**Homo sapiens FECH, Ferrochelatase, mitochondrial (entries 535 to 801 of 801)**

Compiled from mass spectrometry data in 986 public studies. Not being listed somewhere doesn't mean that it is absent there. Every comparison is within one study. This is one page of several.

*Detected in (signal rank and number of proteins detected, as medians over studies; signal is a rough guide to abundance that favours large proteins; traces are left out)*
- neural stem cells: no. 4100 of 8400 (2 studies, 3900 to 4300)
- MOLM-13 cells: no. 3400 of 5800 (3 studies, 1700 to 5300)
- THP-1 macrophages: no. 3300 of 5500 (2 studies, 3200 to 3500)
- SK-MEL-147 cells: no. 4000 of 8000 (1 study)
- PLB-985 cells: no. 3400 of 5900 (1 study)
- jejunal mucosa: no. 3600 of 6400 (1 study)
- HMC3 cells: no. 4000 of 8100 (2 studies, 3900 to 4200)
- neural progenitor cells: no. 3700 of 6700 (2 studies, 2800 to 4700)
- CD8+ CAR-T cells: no. 3700 of 6400 (1 study)
- tonsil: no. 3200 of 5000 (1 study)
- SW1463 cells: no. 4300 of 8600 (1 study)
- placenta barrier model: no. 3900 of 7000 (1 study)
- bronchial epithelial cells: no. 3400 of 5500 (1 study)
- Capan-2 cells: no. 3300 of 4900 (1 study)
- iPSC-derived neuronal cells: no. 4100 of 7600 (1 study)
- induced pluripotent stem cells: no. 4100 of 7800 (11 studies, middle half 2900 to 4400)
- esophagus: no. 3600 of 6000 (1 study)
- bronchial epithelial cells (Homo sapiens with Severe acute respiratory syndrome coronavirus 2): no. 3500 of 5400 (1 study)
- bronchial epithelial cells (Homo sapiens with Severe acute respiratory syndrome-related coronavirus): no. 3500 of 5400 (1 study)
- SW480 cells: no. 4300 of 8200 (4 studies, 1600 to 6200)
- MFM223 and MDA-MB-231 cells: no. 4000 of 6900 (1 study)
- GP2d cells: no. 3800 of 6200 (1 study)
- aortic endothelial cells: no. 3800 of 6100 (2 studies, 2400 to 5200)
- IMR-90 cells: no. 4200 of 7500 (1 study)
- colon organoids: no. 4200 of 7500 (1 study)
- HUVEC: no. 4000 of 6500 (5 studies, 2500 to 5100)
- MelJuSo cells: no. 4000 of 6700 (1 study)
- RS4;11 cells: no. 3800 of 5800 (1 study)
- trophectoderm-like cells: no. 4700 of 8600 (1 study)
- 1321N1 cells: no. 5200 of 11000 (1 study)
- SNU-423 cells: no. 4100 of 6600 (1 study)
- transplanted colon organoids: no. 4200 of 6700 (1 study)
- NCI-H292 cells: no. 3900 of 6000 (1 study)
- SW1990 cells: no. 4300 of 7000 (1 study)
- NCI-H1975 cells: no. 4600 of 7900 (1 study)
- LS1034 cells: no. 4700 of 7900 (1 study)
- brain endothelial cells: no. 4900 of 8500 (1 study)
- HT-29 cells: no. 4800 of 8300 (4 studies, 4100 to 5600)
- liver endothelial cells: no. 4900 of 8400 (1 study)
- Hep3B2.1-7 cells: no. 4400 of 6600 (1 study)
- THP-1 macrophages (Homo sapiens with Vaccinia virus): no. 4700 of 7200 (1 study)
- colon goblet cells: no. 4600 of 6800 (1 study)
- blood outgrowth endothelial cells: no. 5200 of 8300 (1 study)
- KM12 cells: no. 4700 of 6700 (1 study)
- lung endothelial cells: no. 5300 of 8500 (1 study)
- embryoid bodies: no. 5000 of 7200 (1 study)
- kidney endothelial cells: no. 5500 of 8500 (1 study)
- LM2 cells: no. 5100 of 7400 (1 study)
- cardiac endothelial cells: no. 5700 of 8400 (1 study)

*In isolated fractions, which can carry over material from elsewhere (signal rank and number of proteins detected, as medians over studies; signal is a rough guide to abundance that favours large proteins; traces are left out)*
- PC-3 cells, extracellular vesicles: no. 36 of 3600 (1 study)
- K562 cells, mitochondria: no. 56 of 3100 (1 study)
- LNCaP cells, extracellular vesicles: no. 63 of 3800 (1 study)
- HCT116 cells, mitochondria: no. 180 of 1000 (1 study)
- SH-SY5Y cells, mitochondria: no. 330 of 3000 (1 study)
- K562 cells, mitochondria soluble fraction: no. 310 of 2200 (1 study)
- fibroblasts, mitochondria: no. 320 of 2300 (1 study)
- kidney tubulointerstitium, extracellular matrix-enriched fraction: no. 270 of 1500 (1 study)
- bone marrow, extracellular vesicles: no. 220 of 950 (1 study)
- HEK293 cells, mitochondria: no. 410 of 2900 (7 studies, 250 to 1200)
- kidney tubulointerstitium, cellular fraction: no. 350 of 2000 (1 study)
- retinal pigment epithelium, mitochondria-enriched fraction: no. 510 of 4100 (1 study)
- substantia nigra, synaptosomes: no. 280 of 1100 (1 study)
- metastatic melanoma tissue, extracellular vesicles: no. 670 of 6000 (1 study)
- brain, sarkosyl-insoluble fraction: no. 480 of 2500 (1 study)
- glomerulus, cellular fraction: no. 460 of 2300 (1 study)
- liver, low-speed pellet: no. 600 of 3600 (1 study)
- U2OS cells, mitochondria: no. 460 of 2100 (1 study)
- K562 cells, mitochondria insoluble fraction: no. 550 of 2700 (1 study)
- HEK293T cells, mitochondria: no. 580 of 2700 (2 studies, 410 to 750)
- HCT116 cells, nucleus: no. 790 of 4700 (1 study)
- pancreatic stellate cells, cell surface: no. 490 of 1800 (1 study)
- angular gyrus, sarkosyl-insoluble fraction: no. 1000 of 7500 (1 study)
- HAP1 cells, mitochondria: no. 800 of 2700 (1 study)
- liver, microsomes: no. 940 of 3800 (1 study)
- angular gyrus, Sarkosyl-soluble fraction: no. 1000 of 4000 (1 study)
- HEK293 cells, nucleoplasm: no. 990 of 3400 (1 study)
- fibroblasts, organelles: no. 1500 of 6700 (1 study)
- K562 cells, NP-40-soluble fraction: no. 1400 of 5400 (1 study)
- spinal cord, synaptoneurosomes: no. 1400 of 5500 (1 study)
- engineered vascular tissue, ECM-enriched extract (guanidine): no. 1700 of 7800 (1 study)
- fibroblasts, organelles (Homo sapiens with Murine respirovirus): no. 1600 of 6700 (1 study)
- engineered vascular tissue, soluble extract: no. 1800 of 8100 (1 study)
- glioblastoma cells, mitochondria-associated membranes: no. 1700 of 7500 (1 study)
- LAPC-4 cells, extracellular vesicles: no. 1500 of 5600 (1 study)
- fibroblasts, nucleus: no. 1900 of 6600 (1 study)

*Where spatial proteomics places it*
- mitochondrion: U2OS cells, NCI-H1975 cells, NCI-H2009 cells, Flp-In 293 cells, MRC-5 cells, fibroblasts, HFFF2 cells, liver, HEK293 cells, SGBS adipocytes, THP-1 cells, iNeurons, iPSC-CMs, CFBE41o- cells, A549 cells

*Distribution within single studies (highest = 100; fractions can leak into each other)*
- prostate cancer cell lines 100, biliary tract cancer cell lines 80, lung cancer cell lines 66, autonomic ganglia cancer cell lines 61, down to pancreas cancer cell lines 32
- hepatocytes 100, Kupffer cells 33, hepatic stellate cells 7, liver sinusoidal endothelial cells 4
- foreskin fibroblasts 100, induced pluripotent stem cells 63, embryoid bodies 42
- RKO cells 100, induced pluripotent stem cells 62, HT-29 cells 37
- SET-2 cells 100, HEL92.1.7 cells 54, ME-1 cells 35, KG-1a cells 31, down to MM6 cells 1
- G-361 cells 100, RPMI-7951 cells 74, SK-MEL-3 cells 73, A375 cells 64, down to SK-MEL-1 cells 12
- KARPAS-45 cells 100, Jurkat cells 85, TALL-104 cells 82, LC4-1 cells 78, down to 697 cells 23
- COR-L24 cells 100, KYSE-270 cells 47, TT cells 44, SU.86.86 cells 24
- Jurkat cells 100, SK-N-AS cells 57, HEK293T cells 32, CAL-33 cells 25
- adipocytes 100, stromal vascular fraction 69, white adipose tissue 47
- HCT116 cells 100, HEK293T cells 86, RPE1 cells 71, U2OS cells 51
- HuH-1 cells 100, PLC/PRF/5 cells 55, SNU-387 cells 54, PH5CH hepatocytes 51, down to Hep3B cells 11
- NCI-H2030 cells 100, Jurkat cells 74, K562 cells 69, MCF7 cells 40, down to NCI-H1975 cells 10
- MIA PaCa-2 cells 100, PANC-1 cells 44, SW1990 cells 18, Panc 10.05 cells 13, down to AsPC-1 cells 7
- LNCaP cells 100, Jurkat cells 34, K562 cells 17, HEK293 cells 15, down to MCF7 cells 4
- HuH-1 cells 100, PLC/PRF/5 cells 54, SNU-387 cells 54, PH5CH cells 50, down to Hep3B cells 11
- bone marrow reticulocytes 100, reticulocytes 2
- K562 cells 100, MOLM-16 cells 53, NOMO-1 cells 21
- MCF10A cells 100, BT-549 cells 57, MDA-MB-231 cells 49
- fractions of HEK293T cells: whole 100, REEP5-positive ER membrane vesicles 76, microsomes 32
- fractions of MDA-MB-231 cells: motile vesicles 100, blebbisomes 38, large extracellular vesicles 23, small extracellular vesicles 7

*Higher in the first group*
- human 1BR3-hTERT immortalized fibroblasts | 6 Gy irradiation (48 h) vs untreated, in PBRM1 knockout cells | 1.5× (n=2)
- human 22Rv1 prostate cancer cells vs human RWPE-1 benign prostate epithelial cells | 22Rv1 prostate cancer cells vs benign RWPE-1 cells, both in MEM | 8.3× (n=3)
- human A549 lung carcinoma cells (lysate) | actinomycin D + nutlin-3a vs untreated | 7.5× (n=3)
- human ASC/TERT1 adipose-derived mesenchymal stem cells carrying an empty vector | osteogenic induction for 14 days vs growth medium (day 0), mock control cells | 2× (n=3)
- human bone marrow reticulocytes vs human circulating reticulocytes isolated from peripheral blood | bone marrow (immature) reticulocytes vs circulating reticulocytes | 47× (n=4)
- 10-week cortical organoids differentiated from human induced pluripotent stem cells vs human induced pluripotent stem cells (UCLiOO017-A-1 line) | cortical organoids (IDMA medium) vs undifferentiated iPSCs | 1.7× (n=3)
- 10-week cortical organoids differentiated from human induced pluripotent stem cells vs human induced pluripotent stem cells (UCLiOO017-A-1 line) | cortical organoids (BrainPhys medium) vs undifferentiated iPSCs | 2.2× (n=3)
- human neocortex-derived neuroepithelial stem cell cultures | 30 days of differentiation vs undifferentiated stem cells | 3.5× (n=3)
- human neocortex-derived neuroepithelial stem cell cultures | 60 days of differentiation vs undifferentiated stem cells | 4.4× (n=3)
- human neocortex-derived neuroepithelial stem cell cultures | 90 days of differentiation vs undifferentiated stem cells | 3× (n=3)
- human neocortex-derived neuroepithelial stem cell cultures | 120 days of differentiation vs undifferentiated stem cells | 2.2× (n=2)
- adipocytes differentiated in culture from stromal vascular fraction cells of human subcutaneous adipose tissue | rosiglitazone vs solvent control | 2.3× (n=7)
- FACS-sorted erythroid cells from in vitro differentiation of human CD34+ hematopoietic stem and progenitor cells | polychromatophilic stage vs late basophilic stage | 1.8× (n=4)
- FACS-sorted erythroid cells from in vitro differentiation of human CD34+ hematopoietic stem and progenitor cells | orthochromatic stage vs polychromatophilic stage | 1.7× (n=4)
- human HCT116 colorectal cancer cells | BRG1 knockout after 8 months vs early time point | 1.6× (n=2)
- human HCT116 colorectal cancer cells | miR-195-5p mimic vs negative control mimic | 1.8× (n=3)
- human HCT116 colorectal cancer cells | miR-497-5p mimic vs negative control mimic | 2.1× (n=3)
- human hematopoietic stem cells cultured ex vivo | day 11 vs day 7 of culture | 3.1× (n=4)
- human HL-60 acute myeloid leukemia cells | venetoclax-azacitidine resistant subline vs parental | 1.6× (n=4)
- human HT29 colorectal cancer cells | PHD2 and GSTP1 double knockout vs control | 1.7× (n=3)
- human IMR-32 neuroblastoma cells stably transduced with shRNA lentivirus | PHLDA1 silencing vs control shRNA | 2.4× (n=5)
- NP-40-insoluble fraction of human IMR90 lung fibroblasts | replicative senescent vs proliferative | 1.7× (n=4)
- NP-40-insoluble fraction of human IMR90 lung fibroblasts | replicative senescent vs proliferative, both ATP-supplemented | 1.7× (n=4)
- total lysate of human IMR90 lung fibroblasts | replicative senescent vs proliferative | 1.7× (n=4)
- proliferative early-passage human IMR90 lung fibroblasts | serum starvation (0.01% FBS, 1 day) vs complete medium | 1.6× (n=3)
- induced hepatocytes differentiated from human iPSCs in culture vs human induced pluripotent stem cells | induced hepatocytes vs iPSCs, both control | 1.7× (n=5)
- human hiPSC-derived Ngn2-induced neurons vs human hiPSCs | Ngn2-induced neurons (18 days) vs hiPSCs | 8.3× (n=2)
- human iPSC-derived NGN2-induced glial-free excitatory neurons (igNeurons) differentiated from iPSCs | 9 days of differentiation vs undifferentiated iPSCs | 2.4× (n=3)
- human iPSC-derived NGN2-induced glial-free excitatory neurons (igNeurons) differentiated from iPSCs | day 40 neurons vs undifferentiated iPSCs | 6× (n=3)
- human iPSC-derived cardiomyocytes | day 60 vs day 5 of maturation, wild type | 9.8× (n=3)
- human iPSC-derived cardiomyocytes | day 60 vs day 5 of maturation, cTnC D65A mutant | 4.3× (n=3)
- human Ff-I01 iPSCs differentiated into hepatocyte-like cells in 2D culture | day 13 of differentiation vs day 0 iPSCs | 1.5× (n=3)
- human Ff-I01 iPSCs differentiated into hepatocyte-like cells in 2D culture | day 17 of differentiation vs day 0 iPSCs | 2.6× (n=2)
- human Ff-I01 iPSCs differentiated into hepatocyte-like cells in 2D culture | day 21 of differentiation vs day 0 iPSCs | 1.9× (n=3)
- immortalized human KM155C25 skeletal muscle satellite cells | differentiation day 1 (24 h) vs proliferating myoblasts (day -1) | 1.3× (n=3)
- immortalized human KM155C25 skeletal muscle satellite cells | differentiation day 2 (48 h) vs proliferating myoblasts (day -1) | 1.5× (n=3)
- immortalized human KM155C25 skeletal muscle satellite cells | differentiation day 3 (72 h) vs proliferating myoblasts (day -1) | 1.6× (n=3)
- immortalized human KM155C25 skeletal muscle satellite cells | differentiation day 4 (96 h) vs proliferating myoblasts (day -1) | 1.7× (n=3)
- RNA-crosslinked protein interphase (OOPS) from human KU812 cells | RUNX1 depletion vs control | 1.7× (n=3)
- fresh-frozen tumour tissue from patients with liver or bile duct cancers | hepatocellular carcinoma vs intrahepatic cholangiocarcinoma on normal liver | 3.9× (n=6)
- human LNCaP prostate cancer cells vs human RWPE-1 benign prostate epithelial cells | LNCaP prostate cancer cells vs benign RWPE-1 cells, both in MEM | 19× (n=3)
- human LNCaP cells grown in charcoal-stripped serum medium | 10 nM R1881 vs ethanol vehicle | 1.6× (n=3)
- human LUHMES cells differentiated towards neurons in culture | day 15 of differentiation vs day 0, wild type | 2× (n=3)
- human MDA-MB-231 triple-negative breast cancer cells | cisplatin-resistant vs cisplatin-sensitive | 1.6× (n=3)
- human MM.1S multiple myeloma cells | E14 (1 µM, 18 h) vs DMSO | 1.6× (n=4)
- surface proteins of human monocyte-derived macrophages differentiated in culture from CD14+ blood monocytes | interferon gamma (M1 polarisation) vs M-CSF-only control | 2× (n=2)
- human NB1 neuroblastoma cells | ALKAL2 with lorlatinib vs ALKAL2 alone, 24 h | 1.5× (n=2)
- human OCI-Ly18 diffuse large B cell lymphoma cells | DOT1L inhibitor plus EZH2 inhibitor vs DMSO | 1.6× (n=4)
- human OE33 oesophageal adenocarcinoma cells | radioresistant OE33R vs parental radiosensitive OE33P | 1.5× (n=4)
- human high-grade serous ovarian cancer cells | MEK inhibitor (72 h) vs DMSO | 2× (n=3)
- human PANC-1 pancreatic cancer cells | RMC-7977 (168 h) vs DMSO | 1.7× (n=3)
- pancreatic cells differentiated in vitro from human embryonic stem cell line HUES8 | day 59 duct-like organoids vs day 13 pancreatic progenitors | 2.1× (n=3)
- human PaTu-8902 pancreatic cancer cells | 500 nM brequinar (7 days) vs DMSO | 1.5× (n=3)
- human PaTu-8902 pancreatic cancer cells | 5 uM brequinar (7 days) vs DMSO | 1.4× (n=3)
- human PaTu-8988T pancreatic cancer cells | 5 uM brequinar (24 h) vs DMSO | 1.5× (n=3)
- human PC3 prostate cancer cells vs human RWPE-1 benign prostate epithelial cells | PC3 prostate cancer cells vs benign RWPE-1 cells, both in MEM | 3× (n=3)
- human ReNcell neural stem cells differentiated into neurons | day 3 vs day 0 of neuronal induction, 2D culture | 1.4× (n=2)
- in vitro differentiated human SGBS adipocytes | rosiglitazone vs DMSO (8 days) | 1.8× (n=3)
- in vitro differentiated human SGBS adipocytes | 10 µM TBBPA vs DMSO (8 days) | 1.7× (n=4)
- in vitro differentiated human SGBS adipocytes | 10 µM TCBPA vs DMSO (8 days) | 1.8× (n=4)
- human SH-SY5Y neuroblastoma cells | differentiated vs undifferentiated, wild type | 1.6× (n=3)
- human SH-SY5Y neuroblastoma cells | retinoic acid in 10% FBS for 6 days vs undifferentiated | 2.6× (n=3)
- human SH-SY5Y neuroblastoma cells | retinoic acid then retinoic acid plus TPA in 10% FBS for 6 days vs undifferentiated | 1.8× (n=3)
- human SH-SY5Y neuroblastoma cells | retinoic acid in 3% FBS for 6 days vs undifferentiated | 1.7× (n=3)
- human SH-SY5Y neuroblastoma cells | differentiation for 10 days vs undifferentiated, wild type | 2.8× (n=3)
- human SUM159 breast cancer cells | MZ1-resistant vs parental | 2.3× (n=4)
- human SW620 colorectal adenocarcinoma cells | Pladienolide B (1.5 nM, 48 h) vs untreated | 1.3× (n=3)
- in vitro stimulated primary human T cells | chronic vs acute stimulation at day 8 | 1.8× (n=3)
- PMA-differentiated human THP-1 macrophages | MVA infection (12 h) vs mock-infected (12 h) | 1.5× (n=2)
- PMA-differentiated human THP-1 macrophages | MVA infection with cytosine arabinoside (12 h) vs mock-infected (12 h) | 1.5× (n=2)
- human naive pluripotent stem cells differentiated in 2D culture toward trophectoderm | 2% DMSO vs N2B27 medium without DMSO | 2.1×
- human U251 glioblastoma cells under continuous temozolomide treatment | temozolomide for 6 days vs untreated | 1.9× (n=5)
- human U251 glioblastoma cells under continuous temozolomide treatment | temozolomide for 10 days vs untreated | 1.6× (n=5)

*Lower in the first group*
- human 22Rv1 prostate cancer cells | long-term zinc treatment vs untreated | 1.8× (n=3)
- human 22Rv1 prostate cancer cells | PeS-9 (4 µM, 48 h) vs DMSO vehicle | 1.9× (n=3)
- primary human brain astrocytes cultured from healthy cortical tissue | HIV-1 and SARS-CoV-2 co-infection vs mock | 1.3× (n=3)
- primary B cells isolated from human peripheral blood and cultured | EBV infection (2 days) vs uninfected | 1.4× (n=3)
- primary B cells isolated from human peripheral blood and cultured | EBV infection (4 days) vs uninfected | 1.6× (n=3)
- brain organoids derived from human induced pluripotent stem cells | prototypic OROV BeAn infection vs mock | 1.6× (n=3)
- human BT-549 breast cancer cells vs human MCF-10A breast epithelial cells | BT-549 triple-negative breast cancer cells vs non-tumorigenic MCF-10A cells | 1.7× (n=9)
- human cerebral organoids derived from stem cells | day 43 vs day 0 of differentiation | 1.4× (n=4)
- human cerebral organoids derived from stem cells | day 120 vs day 0 of differentiation | 1.4× (n=4)
- formalin-fixed paraffin-embedded tissue from colorectal cancer patients | primary colorectal cancer tumour vs normal colon tissue | 1.9× (n=16)
- colon tissue from colorectal cancer patients | colorectal cancer tumor vs adjacent normal tissue | 1.9× (n=45)
- human cultured cells | cysteine vs untreated | 4.6× (n=3)
- embryoid bodies differentiated from human hi12 iPSCs vs human hi12 induced pluripotent stem cells | embryoid bodies vs iPSCs | 1.5× (n=3)
- microdissected parenchymal regions of pancreas from pancreatic ductal adenocarcinoma patients | neoplastic parenchyma vs histologically healthy acinar parenchyma | 2.1× (n=9)
- human Hap1 cells | chloroquine vs untreated, both DDI2 knockout | 2× (n=2)
- human HCT116 colorectal carcinoma cells | Melissa officinalis extract (375 µg/ml, 48 h) vs vehicle control | 1.3× (n=3)
- mitochondria isolated from human HEK293 cells | GTPBP8 knockout vs wild type | 2.3× (n=3)
- human HEK293 cells | MFN2 knockout vs wild type | 1.7× (n=5)
- human HEK293 cells | COX6B1 knockout vs wild type | 2.5× (n=3)
- human HEK293T cells | chronic heat stress 39 °C for 4 days vs 37 °C, Hsp90α knockout | 1.8× (n=3)
- human HEK293T cells | chronic heat stress 39 °C for 4 days vs 37 °C, Hsp90β knockout | 1.5× (n=3)
- human HT-1080 fibrosarcoma cells | elesclomol with CuCl2 vs vehicle (DMSO) | 2× (n=3)
- proliferative early-passage human IMR90 lung fibroblasts | hydrogen peroxide (2 h, lysed 24 h later) vs untreated | 2× (n=3)
- human induced pluripotent stem cells 201B7 vs human dermal fibroblasts HDF1388 in culture | iPSC 201B7 vs parental dermal fibroblasts | 2.5× (n=3)
- human induced pluripotent stem cells differentiated into keratinocytes in culture | passage 0 vs day 17 of differentiation | 1.6× (n=5)
- human Ff-I01 iPSCs differentiated into hepatocyte-like cells in 2D culture | day 4 of differentiation vs day 0 iPSCs | 1.7× (n=2)
- human jejunal enteroids derived from adult stem cells | basal-out suspension culture vs Matrigel culture, both in differentiation medium for 6 days | 2× (n=4)
- human jejunal enteroids derived from adult stem cells | apical-out suspension culture vs Matrigel culture, both in differentiation medium for 6 days | 3.3× (n=4)
- human K029A melanoma cells | chronic BRAF-inhibitor resistant vs parental, both DMSO-treated | 2.3× (n=3)
- lysosomes isolated by Lyso-IP from human K562 CRISPRi cells (total lysosomal extract) | MYLIP knockdown vs non-targeting control | 1.4× (n=3)
- lysosomes isolated by Lyso-IP from human K562 CRISPRi cells (total lysosomal extract) | ATP6V1E1 knockdown vs non-targeting control | 1.6× (n=3)
- human KGN granulosa tumor cells | PUM2 siRNA vs non-targeting siRNA | 1.8× (n=3)
- adjacent non-tumour kidney tissue from patients with chromophobe renal cell carcinoma | chromophobe renal cell carcinoma tumour vs adjacent healthy kidney tissue | 11× (n=10)
- formalin-fixed paraffin-embedded kidney explant tissue from humans | diabetic kidney disease vs non-diseased kidney | 1.8× (n=5)
- liver tissue from patients with hepatocellular carcinoma | hepatocellular carcinoma tumor vs adjacent non-tumor tissue | 1.8× (n=124)
- liver tissue of hepatocellular carcinoma patients | hepatocellular carcinoma tumor vs matched adjacent non-tumor tissue | 1.6× (n=8)
- formalin-fixed paraffin-embedded liver tissue from patients with hepatocellular carcinoma | lymphocyte-rich hepatocellular carcinoma vs adjacent normal tissue | 2.1× (n=13)
- human MCF7 breast cancer cells | long-term estrogen-deprived (LTED) vs parental, both serum-starved and unstimulated | 1.8× (n=3)
- human MCF7 breast cancer cells | long-term estrogen-deprived (LTED) cells in their own estrogen-free medium vs parental cells in normal medium | 1.7× (n=3)
- human MCF7 breast cancer cells | long-term estrogen deprivation vs parental regular medium | 1.9× (n=3)
- human MDA-MB-231 triple-negative breast cancer cells | TR-57 (150 nM, 48 h) vs DMSO vehicle | 3.5× (n=11)
- human MDA-MB-231 breast cancer cells vs human MCF-10A breast epithelial cells | MDA-MB-231 triple-negative breast cancer cells vs non-tumorigenic MCF-10A cells | 2× (n=9)
- in vitro polarized macrophages derived from blood monocytes of healthy donors | M1 polarization (LPS + IFN-gamma) vs M2 polarization (IL-4 + IL-13) | 1.9× (n=3)
- formalin-fixed paraffin-embedded pancreas tissue from people | pancreatoblastoma vs normal | 1.8× (n=9)
- neurons differentiated from human pluripotent stem cells | fragile X syndrome vs control | 1.6× (n=4)
- laser-microdissected cells from formalin-fixed prostate tissue of a patient with signet ring cell carcinoma | signet ring carcinoma cells vs non-cancerous epithelial cells | 2.2× (n=3)
- human induced pluripotent stem cell-derived retinal pigment epithelium monolayers | 48 h after enzymatic dissociation vs undissociated monolayer | 1.6× (n=3)
- human TIG-3 diploid fibroblasts | hTERT and SV40 T antigen immortalization vs parental cells | 1.6× (n=4)
- chromatin fraction of human U2OS cells | H2O2 (20 min) vs untreated | 1.5× (n=4)
- human umbilical vein endothelial cells (HUVEC) cultured under flow or static conditions | laminar shear stress vs static | 1.7× (n=4)
- human umbilical vein endothelial cells (HUVEC) cultured under flow or static conditions | oscillatory shear stress vs static | 2.1× (n=4)

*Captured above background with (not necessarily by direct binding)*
- pull-downs with NeutrAvidin beads from lysates of human bone marrow stromal cells | sHA1 pull-down vs biotin alone | quantified only in sHA1 (n=5)
- pull-downs with NeutrAvidin beads from lysates of human bone marrow stromal cells | 6psHA pull-down vs biotin alone | quantified only in 6psHA (n=5)
- pull-downs with NeutrAvidin beads from lysates of human bone marrow stromal cells | heparin pull-down vs biotin alone | quantified only in heparin (n=5)
- streptavidin pull-downs of mitochondrial fractions from human cultured cells expressing TurboID (BF) fusions | ATP5A pull-down vs mitochondrial-targeted control, empty vector, DMSO | 3.8× (n=3)
- streptavidin bead pull-downs from lysates of differentiated human KM571 muscle cells | 2'MOE phosphorothioate SSO pull-down vs beads alone | quantified only in 2'MOE SSO (n=3)
- streptavidin bead pull-downs from lysates of differentiated human KM571 muscle cells | tcDNA phosphorothioate SSO pull-down vs beads alone | quantified only in tcDNA SSO (n=3)
- streptavidin bead pull-downs from lysates of differentiated human KM571 muscle cells | tcDNA TSB-C1 pull-down vs beads alone | quantified only in tcDNA TSB-C1 (n=3)
- streptavidin bead pull-downs from lysates of differentiated human KM571 muscle cells | tcDNA TSB-T3 pull-down vs beads alone | quantified only in tcDNA TSB-T3 (n=3)
- neutravidin pull-downs of clicked probe-labeled proteins from human epithelial cancer cells | x-alk-TA probe with UV vs without UV | 2.1× (n=4)
- tagged-bait pull-downs from human Flp-In T-REx 293 cells | ADAR1 p150 EAA mutant bait vs GFP control bait, no interferon | 2.1× (n=3)
- streptavidin pull-downs of biotin-labelled proteins from human HEK293 cells expressing mitochondrial matrix-targeted APEX2 | MTS-APEX2 labelling pull-down vs negative control | 9.5× (n=3)
- Strep affinity pull-downs from human HEK293T cells | TwinStrep-AMPK alpha1 pull-down vs vector control pull-down | 4.3× (n=3)
- Strep/FLAG-tag pull-downs from human HEK293T cells | LCA5 pull-down vs RAF1 control pull-down, in TTC30A/B double knockout cells | quantified only in double-KO LCA5 (n=4)
- pull-downs of SFB-tagged proteins from human HEK293T cells | SFB-FAM134B pull-down vs SFB-empty pull-down, both with non-targeting siRNA | 2× (n=3)
- anti-His pull-downs from human HEK293T Flp-In T-REx cells after DSP cross-linking and digitonin lysis | AFG3L2-His pull-down vs cells without His-tagged bait | 8.5× (n=4)
- anti-His pull-downs from human HEK293T Flp-In T-REx cells after DSP cross-linking and digitonin lysis | AFG3L2 E408Q-His pull-down vs cells without His-tagged bait | 6.2× (n=4)
- FLAG-GFP tandem affinity purifications from human MCF10A cells | FLAG-GFP PPP2R1A pull-down vs FLAG-GFP alone | quantified only in MCF10A PPP2R1A (n=3)
- FLAG-GFP tandem affinity purifications from human MDA-MB-231 cells | FLAG-GFP PPP2R1A pull-down vs FLAG-GFP alone | quantified only in MDA PPP2R1A (n=3)

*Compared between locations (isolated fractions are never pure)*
- extracellular vesicles isolated by density gradient from postmortem brain tissue of individuals with Alzheimer's disease | density fraction 7 (mitochondria-enriched EVs) vs fraction 4 (endo-lysosomal-enriched EVs) | 2.4× higher (n=8)
- extracellular vesicles isolated by density gradient from postmortem brain tissue of individuals with Alzheimer's disease | density fraction 8 vs fraction 1 | 2.6× higher (n=5)
- Homo sapiens CD4+ T cells | membrane/organelle fraction vs cytosol, resting cells | 4.4× higher (n=3)
- laser-microdissected epithelial cells from human fallopian tube lesions and high-grade serous carcinoma | FOXJ1-positive vs FOXJ1-negative epithelium | 2.1× lower (n=25)
- Homo sapiens | fibroblasts vs iPSCs | 1.5× higher (n=3)
- human HEK293T cells expressing cleavable epitope-tagged REEP5 | microsomes vs cell lysate | 3.2× lower (n=3)
- Homo sapiens | hepatic stellate cells vs hepatocytes | 12× lower (n=3)
- Homo sapiens | HT-29 cells vs iPSCs | 1.7× lower (n=3)
- Homo sapiens | hiPS cells vs HEK293 cells, both carrying inducible KRAB-dCas9 | 6.7× lower (n=3)
- extracellular vesicles from conditioned medium of human Jurkat cells | 30,000 g pellet vs 10,000 g pellet | 6.8× lower (n=3)
- extracellular vesicles from conditioned medium of human Jurkat cells | 100,000 g pellet vs 10,000 g pellet | 12× lower (n=3)
- sorted cells of the IDH1-mutant astrocytoma-derived line LGG275 after growth factor withdrawal | CD44-negative GLAST-negative oligodendrocyte-like cells vs CD44-positive GLAST-positive astrocyte-like cells | 1.5× lower (n=3)
- Homo sapiens | liver sinusoidal endothelial cells vs hepatocytes | 24× lower (n=3)
- extracellular vesicles from human MDA-MB-231 breast cancer cells | MoVes vs small EVs | 15× higher (n=3)
- human neural stem cells | nucleus vs cytosol | 1.6× lower (n=4)
- Homo sapiens | stroma vs tumor epithelium | 2.7× higher (n=15)
- Homo sapiens | RKO cells vs iPSCs | 1.6× higher (n=3)
- Homo sapiens | skull vs pelvis | 1.7× lower (n=15)